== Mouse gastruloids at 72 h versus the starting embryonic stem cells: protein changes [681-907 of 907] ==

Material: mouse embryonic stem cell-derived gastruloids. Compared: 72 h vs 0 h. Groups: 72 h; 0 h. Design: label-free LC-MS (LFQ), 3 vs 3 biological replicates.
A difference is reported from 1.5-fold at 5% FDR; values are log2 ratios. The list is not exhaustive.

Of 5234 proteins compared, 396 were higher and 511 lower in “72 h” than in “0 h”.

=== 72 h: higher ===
* Map3k4 – Mitogen-activated protein kinase kinase kinase 4 | +0.7, 3/3 agree
* Nf1 – Neurofibromin | +0.7, 3/3 agree
* Pccb – Propionyl-CoA carboxylase beta chain, mitochondrial | +0.6, 3/3 agree
* Trim41 – E3 ubiquitin-protein ligase TRIM41 | +0.6, 3/3 agree
* Sdhaf2 – Succinate dehydrogenase assembly factor 2, mitochondrial | +0.6, 3/3 agree
* Spty2d1 – Protein SPT2 homolog | +0.6, 3/3 agree
* Ptgr1 – Prostaglandin reductase 1 | +0.6, 3/3 agree
* Csk – Tyrosine-protein kinase CSK | +0.6, 3/3 agree
* Cars1 – Cysteine--tRNA ligase, cytoplasmic | +0.6, 3/3 agree
* Psmb5 – Proteasome subunit beta type-5 | +0.6, 3/3 agree
* Hadh – Hydroxyacyl-coenzyme A dehydrogenase, mitochondrial | +0.6, 3/3 agree
* Oxa1l – Mitochondrial inner membrane protein OXA1L | +0.6, 3/3 agree
* Grcc10 – Protein C10 | +0.6, 3/3 agree
* Rbm10 – RNA-binding protein 10 | +0.6, 3/3 agree
* Ndufa4 – Cytochrome c oxidase subunit NDUFA4 | +0.6, 3/3 agree
* Nacc1 – Nucleus accumbens-associated protein 1 | +0.6, 3/3 agree
* Alox15 – Polyunsaturated fatty acid lipoxygenase ALOX15 | +0.6, 3/3 agree
* Cers5 – Ceramide synthase 5 | +0.6, 3/3 agree
* Txn – Thioredoxin | +0.6, 3/3 agree
* Poglut2 – Protein O-glucosyltransferase 2 | +0.6, 3/3 agree
* Strbp – Spermatid perinuclear RNA-binding protein | +0.6, 3/3 agree
* Cox5a – Cytochrome c oxidase subunit 5A, mitochondrial | +0.6, 3/3 agree
* Gpx1 – Glutathione peroxidase 1 | +0.6, 3/3 agree
* Smg6 – Telomerase-binding protein EST1A | +0.6, 3/3 agree
* Rab34 – Ras-related protein Rab-34 | +0.6, 3/3 agree
* H1-0 – Histone H1.0 | +0.6, 3/3 agree
* Dock1 – Dedicator of cytokinesis protein 1 | +0.6, 3/3 agree
* Nqo1 – NAD(P)H dehydrogenase [quinone] 1 | +0.6, 3/3 agree
* Plekha5 – Pleckstrin homology domain containing, family A member 5 | +0.6, 3/3 agree
* Dcaf7 – DDB1- and CUL4-associated factor 7 | +0.6, 3/3 agree
* Selenof – Selenoprotein F | +0.6, 3/3 agree
* Pacs1 – Phosphofurin acidic cluster sorting protein 1 | +0.6, 3/3 agree
* Thy1 – Thy-1 membrane glycoprotein | +0.6, 3/3 agree
* Brk1 – Protein BRICK1 | +0.6, 3/3 agree
* Ncapg2 – Condensin-2 complex subunit G2 | +0.6, 3/3 agree
* Apip – Methylthioribulose-1-phosphate dehydratase | +0.6, 3/3 agree
* Akirin2 – Akirin-2 | +0.6, 3/3 agree
* Gstt2 – Glutathione S-transferase theta-2 | +0.6, 3/3 agree
* Asph – Aspartyl/asparaginyl beta-hydroxylase | +0.6, 3/3 agree
* Pcca – Propionyl-CoA carboxylase alpha chain, mitochondrial | +0.6, 3/3 agree
* Ovca2 – Esterase OVCA2 | +0.6, 3/3 agree
* Nkrf – NF-kappa-B-repressing factor | +0.6, 3/3 agree
* Prkdc – DNA-dependent protein kinase catalytic subunit | +0.6, 3/3 agree
* Eloa – Elongin-A | +0.6, 3/3 agree
* Ppan – Suppressor of SWI4 1 homolog | +0.6, 3/3 agree
* Ptpa – Serine/threonine-protein phosphatase 2A activator | +0.6, 3/3 agree
* Psap – Prosaposin | +0.6, 3/3 agree
* Tmem214 – Transmembrane protein 214 | +0.6, 3/3 agree
* Prorsd1 – Prolyl-tRNA synthetase associated domain-containing protein 1 | +0.6, 3/3 agree
* Pafah1b3 – Platelet-activating factor acetylhydrolase IB subunit alpha1 | +0.6, 3/3 agree
* Mthfd1l – Monofunctional C1-tetrahydrofolate synthase, mitochondrial | +0.6, 3/3 agree
* Rcl1 – RNA 3'-terminal phosphate cyclase-like protein | +0.6, 3/3 agree
* Rpl32 – Large ribosomal subunit protein eL32 | +0.6, 3/3 agree
* Spcs2 – Signal peptidase complex subunit 2 | +0.6, 3/3 agree
* Sfpq – Splicing factor, proline- and glutamine-rich | +0.6, 3/3 agree
* Rraga – Ras-related GTP-binding protein A | +0.6, 3/3 agree
* Plbd2 – Putative phospholipase B-like 2 | +0.6, 3/3 agree
* Cpd – Carboxypeptidase D | +0.6, 3/3 agree
* Eif4g3 – Eukaryotic translation initiation factor 4 gamma 3 | +0.6, 3/3 agree
* Adnp – Activity-dependent neuroprotector homeobox protein | +0.6, 3/3 agree
* Gnai2 – Guanine nucleotide-binding protein G(i) subunit alpha-2 | +0.6, 3/3 agree

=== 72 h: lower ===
* Gmpr – GMP reductase 1 | -0.8, 3/3 agree
* Epb41l2 – Band 4.1-like protein 2 | -0.8, 3/3 agree
* Hells – Lymphocyte-specific helicase | -0.8, 3/3 agree
* Dnajb6 – DnaJ homolog subfamily B member 6 | -0.8, 3/3 agree
* Spag9 – C-Jun-amino-terminal kinase-interacting protein 4 | -0.8, 3/3 agree
* Itgav – Integrin alpha-V | -0.8, 3/3 agree
* Arnt – Aryl hydrocarbon receptor nuclear translocator | -0.8, 3/3 agree
* Pdlim1 – PDZ and LIM domain protein 1 | -0.8, 3/3 agree
* Dock6 – Dedicator of cytokinesis protein 6 | -0.8, 3/3 agree
* Pacsin2 – Protein kinase C and casein kinase substrate in neurons protein 2 | -0.8, 3/3 agree
* Pop4 – Ribonuclease P protein subunit p29 | -0.8, 3/3 agree
* Uso1 – General vesicular transport factor p115 | -0.8, 3/3 agree
* Slk – STE20-like serine/threonine-protein kinase | -0.8, 3/3 agree
* Pdlim3 – PDZ and LIM domain protein 3 | -0.8, 2/2 agree
* Ccnb1 – G2/mitotic-specific cyclin-B1 | -0.8, 3/3 agree
* Carnmt1 – Carnosine N-methyltransferase | -0.8, 3/3 agree
* Flot2 – Flotillin-2 | -0.8, 3/3 agree
* Rabggta – Geranylgeranyl transferase type-2 subunit alpha | -0.8, 3/3 agree
* Ccnb2 – G2/mitotic-specific cyclin-B2 | -0.8, 3/3 agree
* Fermt2 – Fermitin family homolog 2 | -0.8, 3/3 agree
* Kif11 – Kinesin-like protein KIF11 | -0.8, 3/3 agree
* Hexim1 – Protein HEXIM1 | -0.8, 3/3 agree
* Sun1 – SUN domain-containing protein 1 | -0.8, 3/3 agree
* Resf1 – Retroelement silencing factor 1 | -0.8, 3/3 agree
* Sod2 – Superoxide dismutase [Mn], mitochondrial | -0.8, 3/3 agree
* Lrpap1 – Alpha-2-macroglobulin receptor-associated protein | -0.8, 3/3 agree
* Afdn – Afadin | -0.8, 3/3 agree
* Bri3bp – BRI3-binding protein | -0.8, 3/3 agree
* Morc3 – MORC family CW-type zinc finger protein 3 | -0.8, 3/3 agree
* Zfp217 – Zinc finger protein 217 | -0.8, 3/3 agree
* Asrgl1 – Isoaspartyl peptidase/L-asparaginase | -0.8, 3/3 agree
* Gca – Grancalcin | -0.8, 3/3 agree
* Bub1b – Mitotic checkpoint serine/threonine-protein kinase BUB1 beta | -0.8, 3/3 agree
* Gnpnat1 – Glucosamine 6-phosphate N-acetyltransferase | -0.8, 3/3 agree
* Rap2c – Ras-related protein Rap-2c | -0.8, 3/3 agree
* Hmox1 – Heme oxygenase 1 | -0.8, 3/3 agree
* F11r – Junctional adhesion molecule A | -0.8, 3/3 agree
* Prkci – Protein kinase C iota type | -0.8, 3/3 agree
* Rlim – E3 ubiquitin-protein ligase RLIM | -0.8, 3/3 agree
* Ppm1b – Protein phosphatase 1B | -0.8, 3/3 agree
* Sfr1 – Swi5-dependent recombination DNA repair protein 1 homolog | -0.8, 3/3 agree
* Glud1 – Glutamate dehydrogenase 1, mitochondrial | -0.8, 3/3 agree
* Pla2g6 – 85/88 kDa calcium-independent phospholipase A2 | -0.8, 3/3 agree
* Efcab3 – EF-hand calcium binding domain 3 | -0.8, 3/3 agree
* Sbno1 – Protein strawberry notch homolog 1 | -0.8, 3/3 agree
* Rif1 – Telomere-associated protein RIF1 | -0.8, 3/3 agree
* Uchl1 – Ubiquitin carboxyl-terminal hydrolase isozyme L1 | -0.7, 3/3 agree
* Pycard – Apoptosis-associated speck-like protein containing a CARD | -0.7, 3/3 agree
* Adissp – Adipose-secreted signaling protein | -0.7, 3/3 agree
* Trim27 – Zinc finger protein RFP | -0.7, 3/3 agree
* Nme4 – Nucleoside diphosphate kinase, mitochondrial | -0.7, 3/3 agree
* Baz2a – Bromodomain adjacent to zinc finger domain protein 2A | -0.7, 3/3 agree
* Irf2bp2 – Interferon regulatory factor 2-binding protein 2 | -0.7, 3/3 agree
* Gpd1l – Glycerol-3-phosphate dehydrogenase 1-like protein | -0.7, 3/3 agree
* Vasp – Vasodilator-stimulated phosphoprotein | -0.7, 3/3 agree
* Dnaaf10 – Dynein axonemal assembly factor 10 | -0.7, 3/3 agree
* Akap1 – A-kinase anchor protein 1, mitochondrial | -0.7, 3/3 agree
* Ehhadh – Peroxisomal bifunctional enzyme | -0.7, 3/3 agree
* Atg16l1 – Autophagy-related protein 16-1 | -0.7, 3/3 agree
* Sash1 – SAM and SH3 domain-containing protein 1 | -0.7, 3/3 agree
* Zc3h8 – Zinc finger CCCH domain-containing protein 8 | -0.7, 3/3 agree
* Snap47 – Synaptosomal-associated protein 47 | -0.7, 3/3 agree
* Degs1 – Sphingolipid delta(4)-desaturase DES1 | -0.7, 3/3 agree
* Crlf3 – Cytokine receptor-like factor 3 | -0.7, 3/3 agree
* Kdm3a – Lysine-specific demethylase 3A | -0.7, 3/3 agree
* Gna13 – Guanine nucleotide-binding protein subunit alpha-13 | -0.7, 3/3 agree
* Palld – Palladin | -0.7, 3/3 agree
* Tbc1d10b – TBC1 domain family member 10B | -0.7, 3/3 agree
* Rnf138 – E3 ubiquitin-protein ligase RNF138 | -0.7, 3/3 agree
* Top3b – DNA topoisomerase 3-beta-1 | -0.7, 3/3 agree
* Cdca2 – Cell division cycle-associated protein 2 | -0.7, 3/3 agree
* Trip12 – E3 ubiquitin-protein ligase TRIP12 | -0.7, 3/3 agree
* Hdgf – Hepatoma-derived growth factor | -0.7, 3/3 agree
* Ero1a – ERO1-like protein alpha | -0.7, 3/3 agree
* Tpm4 – Tropomyosin alpha-4 chain | -0.7, 3/3 agree
* Aurka – Aurora kinase A | -0.7, 3/3 agree
* Golga4 – Golgin subfamily A member 4 | -0.7, 3/3 agree
* Jarid2 – Protein Jumonji | -0.7, 3/3 agree
* Pgk1 – Phosphoglycerate kinase 1 | -0.7, 3/3 agree
* Sord – Sorbitol dehydrogenase | -0.7, 3/3 agree
* Pdpk1 – 3-phosphoinositide-dependent protein kinase 1 | -0.7, 3/3 agree
* Dnm1l – Dynamin-1-like protein | -0.7, 3/3 agree
* Slc12a7 – Solute carrier family 12 member 7 | -0.7, 3/3 agree
* Shq1 – Protein SHQ1 homolog | -0.7, 3/3 agree
* Fbxw11 – F-box/WD repeat-containing protein 11 | -0.7, 3/3 agree
* Brca1 – Breast cancer type 1 susceptibility protein homolog | -0.7, 3/3 agree
* Cdc20 – Cell division cycle protein 20 homolog | -0.7, 3/3 agree
* Lmnb2 – Lamin-B2 | -0.7, 3/3 agree
* Eif2ak2 – Interferon-induced, double-stranded RNA-activated protein kinase | -0.7, 3/3 agree
* Picalm – Phosphatidylinositol-binding clathrin assembly protein | -0.7, 3/3 agree
* Luzp1 – Leucine zipper protein 1 | -0.7, 3/3 agree
* Wdr1 – WD repeat-containing protein 1 | -0.7, 3/3 agree
* Kif23 – Kinesin-like protein KIF23 | -0.7, 3/3 agree
* Tjp1 – Tight junction protein 1 | -0.7, 3/3 agree
* Eif5 – Eukaryotic translation initiation factor 5 | -0.7, 3/3 agree
* Spdl1 – Protein Spindly | -0.7, 3/3 agree
* Git1 – ARF GTPase-activating protein GIT1 | -0.7, 3/3 agree
* Tacc3 – Transforming acidic coiled-coil-containing protein 3 | -0.7, 3/3 agree
* Map2k1 – Dual specificity mitogen-activated protein kinase kinase 1 | -0.7, 3/3 agree
* Tk1 – Thymidine kinase, cytosolic | -0.7, 3/3 agree
* Srfbp1 – Serum response factor-binding protein 1 | -0.7, 3/3 agree
* Map4k5 – Mitogen-activated protein kinase kinase kinase kinase 5 | -0.7, 3/3 agree
* Haus3 – HAUS augmin-like complex subunit 3 | -0.7, 3/3 agree
* Ptar1 – Protein prenyltransferase alpha subunit repeat containing 1 | -0.7, 3/3 agree
* Uxt – Protein UXT | -0.7, 2/2 agree
* Pcmt1 – Protein-L-isoaspartate(D-aspartate) O-methyltransferase | -0.7, 3/3 agree
* Sqstm1 – Sequestosome-1 | -0.7, 3/3 agree
* Mavs – Mitochondrial antiviral-signaling protein | -0.7, 3/3 agree
* Jade1 – Protein Jade-1 | -0.7, 3/3 agree
* Fkbp9 – Peptidyl-prolyl cis-trans isomerase FKBP9 | -0.7, 3/3 agree
* Tefm – Transcription elongation factor, mitochondrial | -0.6, 3/3 agree
* Ate1 – Arginyl-tRNA--protein transferase 1 | -0.6, 3/3 agree
* Akr1b8 – Aldose reductase-related protein 2 | -0.6, 3/3 agree
* Elob – Elongin-B | -0.6, 3/3 agree
* Utrn – Utrophin | -0.6, 3/3 agree
* Zng1 – Zinc-regulated GTPase metalloprotein activator 1 | -0.6, 3/3 agree
* Pdlim7 – PDZ and LIM domain protein 7 | -0.6, 3/3 agree
* Tarbp2 – RISC-loading complex subunit TARBP2 | -0.6, 3/3 agree
* Vwa5a – von Willebrand factor A domain-containing protein 5A | -0.6, 3/3 agree
* Usp9x – Ubiquitin carboxyl-terminal hydrolase 9X | -0.6, 3/3 agree
* Ppp1r12a – Protein phosphatase 1 regulatory subunit 12A | -0.6, 3/3 agree
* Hibadh – 3-hydroxyisobutyrate dehydrogenase, mitochondrial | -0.6, 3/3 agree
* Anpep – Aminopeptidase N | -0.6, 3/3 agree
* Camsap1 – Calmodulin-regulated spectrin-associated protein 1 | -0.6, 3/3 agree
* Rab5b – Ras-related protein Rab-5B | -0.6, 3/3 agree
* Srm – Spermidine synthase | -0.6, 3/3 agree
* Mta3 – Metastasis-associated protein MTA3 | -0.6, 3/3 agree
* Herc4 – Probable E3 ubiquitin-protein ligase HERC4 | -0.6, 3/3 agree
* Cpne3 – Copine-3 | -0.6, 3/3 agree
* Pdxk – Pyridoxal kinase | -0.6, 3/3 agree
* Dusp3 – Dual specificity protein phosphatase 3 | -0.6, 3/3 agree
* Numb – Protein numb homolog | -0.6, 3/3 agree
* Erc1 – ELKS/Rab6-interacting/CAST family member 1 | -0.6, 3/3 agree
* Wnk1 – Serine/threonine-protein kinase WNK1 | -0.6, 3/3 agree
* Rab11fip1 – Rab11 family-interacting protein 1 | -0.6, 3/3 agree
* Txlng – Gamma-taxilin | -0.6, 3/3 agree
* Hpcal1 – Hippocalcin-like protein 1 | -0.6, 3/3 agree
* Dcaf4 – DDB1- and CUL4-associated factor 4 | -0.6, 3/3 agree
* Ttk – Dual specificity protein kinase TTK | -0.6, 3/3 agree
* Atxn10 – Ataxin-10 | -0.6, 3/3 agree
* Gdi1 – Rab GDP dissociation inhibitor alpha | -0.6, 3/3 agree
* Haus8 – HAUS augmin-like complex subunit 8 | -0.6, 3/3 agree
* Hibch – 3-hydroxyisobutyryl-CoA hydrolase, mitochondrial | -0.6, 3/3 agree
* Trim24 – Transcription intermediary factor 1-alpha | -0.6, 3/3 agree
* Mdc1 – Mediator of DNA damage checkpoint protein 1 | -0.6, 3/3 agree
* Kpna1 – Importin subunit alpha-5 | -0.6, 3/3 agree
* Atrx – Transcriptional regulator ATRX | -0.6, 3/3 agree
* Rest – RE1-silencing transcription factor | -0.6, 3/3 agree
* Racgap1 – Rac GTPase-activating protein 1 | -0.6, 3/3 agree
* Klc3 – Kinesin light chain 3 | -0.6, 3/3 agree
* Jmjd1c – Probable JmjC domain-containing histone demethylation protein 2C | -0.6, 3/3 agree
* Ethe1 – Persulfide dioxygenase ETHE1, mitochondrial | -0.6, 3/3 agree
* Acadm – Medium-chain specific acyl-CoA dehydrogenase, mitochondrial | -0.6, 3/3 agree
* Plcd1 – 1-phosphatidylinositol 4,5-bisphosphate phosphodiesterase delta-1 | -0.6, 3/3 agree
* Dnajc8 – DnaJ homolog subfamily C member 8 | -0.6, 3/3 agree
* Itgb1 – Integrin beta-1 | -0.6, 3/3 agree
* Dcp1a – mRNA-decapping enzyme 1A | -0.6, 3/3 agree
* Aldh16a1 – Aldehyde dehydrogenase family 16 member A1 | -0.6, 3/3 agree
* Cmpk1 – UMP-CMP kinase | -0.6, 3/3 agree
* Abcb10 – ATP-binding cassette sub-family B member 10, mitochondrial | -0.6, 3/3 agree
* Dnm2 – Dynamin-2 | -0.6, 3/3 agree
* Aurkb – Aurora kinase B | -0.6, 3/3 agree
* Fxr1 – RNA-binding protein FXR1 | -0.6, 3/3 agree
* Mki67 – Proliferation marker protein Ki-67 | -0.6, 3/3 agree
* Blvra – Biliverdin reductase A | -0.6, 3/3 agree
* Ube2o – (E3-independent) E2 ubiquitin-conjugating enzyme UBE2O | -0.6, 3/3 agree